Membrane spanning 4-domains A14 (Ms4a14) in Rattus norvegicus

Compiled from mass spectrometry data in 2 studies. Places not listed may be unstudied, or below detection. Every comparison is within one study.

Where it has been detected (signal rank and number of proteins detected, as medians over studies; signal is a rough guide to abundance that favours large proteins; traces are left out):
spermatids — rank 500 of 4200 (1 study)
spermatocytes — rank 840 of 4300 (1 study)
Sertoli cells — rank 2200 of 4400 (1 study)
testis — rank 3100 of 5600 (1 study)